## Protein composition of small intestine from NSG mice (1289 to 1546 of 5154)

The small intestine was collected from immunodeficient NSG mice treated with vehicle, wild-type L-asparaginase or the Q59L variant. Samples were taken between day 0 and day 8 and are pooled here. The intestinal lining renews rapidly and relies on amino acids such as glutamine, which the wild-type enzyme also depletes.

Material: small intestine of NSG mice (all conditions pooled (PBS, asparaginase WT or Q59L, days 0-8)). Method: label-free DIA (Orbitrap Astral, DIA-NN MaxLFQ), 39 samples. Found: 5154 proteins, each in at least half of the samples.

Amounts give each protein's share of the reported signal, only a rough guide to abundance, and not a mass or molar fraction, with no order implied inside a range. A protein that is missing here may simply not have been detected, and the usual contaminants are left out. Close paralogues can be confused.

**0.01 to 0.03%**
Abi1 Abl interactor 1
Acad11 Acyl-CoA dehydrogenase family member 11
Acbd3 Golgi resident protein GCP60
Ace2 Angiotensin-converting enzyme 2
Acot2 Acyl-coenzyme A thioesterase 2, mitochondrial
Acsf2 Medium-chain acyl-CoA ligase ACSF2, mitochondrial
Acss1 Acetyl-coenzyme A synthetase 2-like, mitochondrial
Acyp2 Acylphosphatase-2
Add1 Alpha-adducin
Afdn Afadin
Ago2 Protein argonaute-2
Akr1b1 Aldo-keto reductase family 1 member B1
Ap1m2 AP-1 complex subunit mu-2
Ap2b1 AP-2 complex subunit beta
Ap3b1 AP-3 complex subunit beta-1
Arhgap1 Rho GTPase-activating protein 1
Arrb1 Beta-arrestin-1
Atl2 Atlastin-2
Atp1b3 Sodium/potassium-transporting ATPase subunit beta-3
Bag3 BAG family molecular chaperone regulator 3
Blvra Biliverdin reductase A
Bzw2 eIF5-mimic protein 1
C1qtnf9 Complement C1q and tumor necrosis factor-related protein 9
Cab39 Calcium-binding protein 39
Cad Multifunctional protein CAD
Calb2 Calretinin
Casp6 Caspase-6
Cd36 Platelet glycoprotein 4
Cda Cytidine deaminase
Cdh16 Cadherin-16
Cdipt CDP-diacylglycerol--inositol 3-phosphatidyltransferase
Cdk5rap3 CDK5 regulatory subunit-associated protein 3
Cds2 Phosphatidate cytidylyltransferase 2
Ces1b Carboxylic ester hydrolase
Ces2a Pyrethroid hydrolase Ces2a
Chd4 Chromodomain-helicase-DNA-binding protein 4
Chmp4b Charged multivesicular body protein 4b
Ciapin1 Anamorsin
Cirbp Cold-inducible RNA-binding protein
Clpp ATP-dependent Clp protease proteolytic subunit, mitochondrial
Coasy Bifunctional coenzyme A synthase
Cops6 COP9 signalosome complex subunit 6
Cops7a COP9 signalosome complex subunit 7a
Coq8a Atypical kinase COQ8A, mitochondrial
Coro1a Coronin-1A
Crkl Crk-like protein
Cstb Cystatin-B
Cth Cystathionine gamma-lyase
Cul3 Cullin-3
Cul4a Cullin-4A
Cul5 Cullin-5
Cyp2d22 Cytochrome P450
Cyp2d26 Cytochrome P450 2D26
Ddah2 Putative hydrolase DDAH2
Ddx23 Probable ATP-dependent RNA helicase DDX23
Ddx46 Probable ATP-dependent RNA helicase DDX46
Dera Deoxyribose-phosphate aldolase
Dglucy D-glutamate cyclase, mitochondrial
Dhrs7 Dehydrogenase/reductase SDR family member 7
Dnm1 Dynamin-1
Dnmt1 DNA (cytosine-5)-methyltransferase 1
Dpm1 Dolichol-phosphate mannosyltransferase subunit 1
Dpysl3 Dihydropyrimidinase-related protein 3
Drg1 Developmentally-regulated GTP-binding protein 1
Ehhadh Peroxisomal bifunctional enzyme
Emilin1 EMILIN-1
Eps15 Epidermal growth factor receptor substrate 15
Erh Enhancer of rudimentary homolog
Ero1a ERO1-like protein alpha
Fabp5 Fatty acid-binding protein 5
Fat1 FAT atypical cadherin 1
Fcgbp Mucin-2
Fis1 Mitochondrial fission 1 protein
Fkbp5 Peptidyl-prolyl cis-trans isomerase FKBP5
Flii Protein flightless-1 homolog
Gba1 Lysosomal acid glucosylceramidase
Gcc2 GRIP and coiled-coil domain-containing protein 2
Gdi1 Rab GDP dissociation inhibitor alpha
Ggt5 Glutathione hydrolase 5 proenzyme
Gk Glycerol kinase
Gmfb Glia maturation factor beta
Gnpat Dihydroxyacetone phosphate acyltransferase
Golga4 Golgin subfamily A member 4
Golim4 Golgi integral membrane protein 4
Got1 Aspartate aminotransferase, cytoplasmic
Gpat3 Glycerol-3-phosphate acyltransferase 3
Gpx4 Phospholipid hydroperoxide glutathione peroxidase GPX4
Gstm3 Glutathione S-transferase Mu 3
Guk1 Guanylate kinase
Hars2 Histidine--tRNA ligase, mitochondrial
Hdgfl2 Hepatoma-derived growth factor-related protein 2
Hmgcs2 Hydroxymethylglutaryl-CoA synthase, mitochondrial
Hmox2 Heme oxygenase 2
Hsd17b11 Estradiol 17-beta-dehydrogenase 11
Hspa4l Heat shock 70 kDa protein 4L
Ipo5 Importin-5
Iscu Iron-sulfur cluster assembly enzyme ISCU
Isoc1 Isochorismatase domain-containing protein 1
Itga6 Integrin alpha-6
Itpa Inosine triphosphate pyrophosphatase
Kgd4 Alpha-ketoglutarate dehydrogenase component 4
Khdrbs1 KH domain-containing, RNA-binding, signal transduction-associated protein 1
Lamp1 Lysosome-associated membrane glycoprotein 1
Ldb3 LIM domain-binding protein 3
Ldhb L-lactate dehydrogenase B chain
Lgals1 Galectin-1
Lrrc47 Leucine-rich repeat-containing protein 47
Lrrfip1 Leucine-rich repeat flightless-interacting protein 1
Macf1 Microtubule-actin cross-linking factor 1, isoforms 1/2/3/4
Mapk3 Mitogen-activated protein kinase 3
Mark2 Serine/threonine-protein kinase MARK2
Mars1 Methionine--tRNA ligase, cytoplasmic
Mccc2 Methylcrotonoyl-CoA carboxylase beta chain, mitochondrial
Mcts1 Malignant T-cell-amplified sequence 1
Mecp2 Methyl-CpG-binding protein 2
Mia2 Melanoma inhibitory activity protein 2
Mia3 Transport and Golgi organization protein 1 homolog
Mix23 Protein MIX23
Mmut Methylmalonyl-CoA mutase, mitochondrial
Mrpl28 Large ribosomal subunit protein bL28m
Mrpl38 Large ribosomal subunit protein mL38
Mrps22 Small ribosomal subunit protein mS22
Msh2 DNA mismatch repair protein Msh2
Mta2 Metastasis-associated protein MTA2
Mtco2 Cytochrome c oxidase subunit 2
Mthfd1l Monofunctional C1-tetrahydrofolate synthase, mitochondrial
Mtpn Myotrophin
Mycbp c-Myc-binding protein
Myg1 MYG1 exonuclease
Naa15 N-alpha-acetyltransferase 15, NatA auxiliary subunit
Nadsyn1 Glutamine-dependent NAD(+) synthetase
Nat2 Arylamine N-acetyltransferase 2
Ncln BOS complex subunit NCLN
Ndufb4 NADH dehydrogenase [ubiquinone] 1 beta subcomplex subunit 4
Nfs1 Cysteine desulfurase
Nif3l1 NIF3-like protein 1
Nln Neurolysin, mitochondrial
Nomo1 BOS complex subunit NOMO1
Nop2 28S rRNA (cytosine-C(5))-methyltransferase
Npepl1 Probable aminopeptidase NPEPL1
Nsdhl Sterol-4-alpha-carboxylate 3-dehydrogenase, decarboxylating
Nt5c3a Cytosolic 5'-nucleotidase 3A
Nudcd1 NudC domain-containing protein 1
Nudt5 ADP-sugar pyrophosphatase
Numb Protein numb homolog
Nxn Nucleoredoxin
Oasl2 2'-5'-oligoadenylate synthase-like protein 2
Olfm4 Olfactomedin-4
Osbp Oxysterol-binding protein 1
Oxsr1 Serine/threonine-protein kinase OSR1
Pabpc4 Polyadenylate-binding protein
Paics Bifunctional phosphoribosylaminoimidazole carboxylase/phosphoribosylaminoimidazole succinocarboxamide synthetase
Paip1 Polyadenylate-binding protein-interacting protein 1
Palm Paralemmin-1
Pbxip1 Pre-B-cell leukemia transcription factor-interacting protein 1
Pcbp2 Poly(rC)-binding protein 2
Pcmt1 Protein-L-isoaspartate(D-aspartate) O-methyltransferase
Pcna Proliferating cell nuclear antigen
Pcyt1a Choline-phosphate cytidylyltransferase A
Pdap1 28 kDa heat- and acid-stable phosphoprotein
Pdcd10 Programmed cell death protein 10
Pdha1 Pyruvate dehydrogenase E1 component subunit alpha, somatic form, mitochondrial
Pdlim3 PDZ and LIM domain protein 3
Pepd Xaa-Pro dipeptidase
Pex19 Peroxisomal biogenesis factor 19
Pfas Phosphoribosylformylglycinamidine synthase
Pfkm ATP-dependent 6-phosphofructokinase, muscle type
Pgm3 Phosphoacetylglucosamine mutase
Pgrmc2 Membrane-associated progesterone receptor component 2
Pih1d1 PIH1 domain-containing protein 1
Plg Plasminogen
Plpp3 Phospholipid phosphatase 3
Pml Protein PML
Pnn Pinin
Pofut1 GDP-fucose protein O-fucosyltransferase 1
Poglut1 Protein O-glucosyltransferase 1
Ppa2 Inorganic pyrophosphatase 2, mitochondrial
Ppl Periplakin
Ppm1a Protein phosphatase 1A
Ppp1cb Serine/threonine-protein phosphatase PP1-beta catalytic subunit
Ppt1 Palmitoyl-protein thioesterase 1
Prep Prolyl endopeptidase
Prkaca cAMP-dependent protein kinase catalytic subunit alpha
Prrc1 Protein PRRC1
Prrc2a Protein PRRC2A
Prss2 Anionic trypsin-2
Psma3 Proteasome subunit alpha type-3
Psmb9 Proteasome subunit beta type-9
Psmd12 26S proteasome non-ATPase regulatory subunit 12
Psmd8 26S proteasome non-ATPase regulatory subunit 8
Ptgs1 Prostaglandin G/H synthase 1
Ptpa Serine/threonine-protein phosphatase 2A activator
Rab5b Ras-related protein Rab-5B
Raly RNA-binding protein Raly
Rbbp4 Histone-binding protein RBBP4
Rbm10 RNA-binding protein 10
Rbm17 Splicing factor 45
Rbm39 RNA-binding protein 39
Rcc2 Protein RCC2
Rcor1 REST corepressor 1
Rfc3 Replication factor C subunit 3
Rigi Antiviral innate immune response receptor RIG-I
Rock1 Rho-associated protein kinase 1
Rpl38 Large ribosomal subunit protein eL38
Rps6ka1 Ribosomal protein S6 kinase alpha-1
Rtn4 Reticulon-4
Sae1 SUMO-activating enzyme subunit 1
Samm50 Sorting and assembly machinery component 50 homolog
Scgn Secretagogin
Scrn2 Secernin-2
Sde2 Splicing regulator SDE2
Sdhc Succinate dehydrogenase cytochrome b560 subunit, mitochondrial
Sec24a Protein transport protein Sec24A
Shtn1 Shootin-1
Sipa1 Signal-induced proliferation-associated protein 1
Slc27a2 Long-chain fatty acid transport protein 2
Slc27a4 Long-chain fatty acid transport protein 4
Smc1a Structural maintenance of chromosomes protein 1A
Smpd2 Sphingomyelin phosphodiesterase 2
Smu1 WD40 repeat-containing protein SMU1
Snrpa U1 small nuclear ribonucleoprotein A
Snx4 Sorting nexin-4
Snx5 Sorting nexin-5
Spint2 Kunitz-type protease inhibitor 2
Sptlc2 Serine palmitoyltransferase 2
Srprb Signal recognition particle receptor subunit beta
Stxbp3 Syntaxin-binding protein 3
Tap1 Antigen peptide transporter 1
Tecr Very-long-chain enoyl-CoA reductase
Tfam Transcription factor A, mitochondrial
Tfg TFG protein
Thumpd1 THUMP domain-containing protein 1
Tial1 Nucleolysin TIAR
Tmed2 Transmembrane emp24 domain-containing protein 2
Tmed4 Transmembrane emp24 domain-containing protein 4
Tmem109 Voltage-gated monoatomic cation channel TMEM109
Top2b DNA topoisomerase 2-beta
Tubb5 Tubulin beta-5 chain
Uaca Uveal autoantigen with coiled-coil domains and ankyrin repeats
Ubap2l Ubiquitin-associated protein 2-like
Ube2k Ubiquitin-conjugating enzyme E2 K
Ubqln2 Ubiquilin-2
Uchl5 Ubiquitin carboxyl-terminal hydrolase isozyme L5
Ufc1 Ubiquitin-fold modifier-conjugating enzyme 1
Ufl1 E3 UFM1-protein ligase 1
Upk3b Uroplakin-3b
Upp1 Uridine phosphorylase 1
Usp14 Ubiquitin carboxyl-terminal hydrolase 14
Usp7 Ubiquitin carboxyl-terminal hydrolase 7
Usp9x Ubiquitin carboxyl-terminal hydrolase 9X
Vamp8 Vesicle-associated membrane protein 8
Vcpip1 Deubiquitinating protein VCPIP1
Vdac2 Non-selective voltage-gated ion channel VDAC2
Vtn Vitronectin
Vwa8 von Willebrand factor A domain-containing protein 8
Wasf2 Actin-binding protein WASF2
Wdr12 Ribosome biogenesis protein WDR12
Xrcc6 X-ray repair cross-complementing protein 6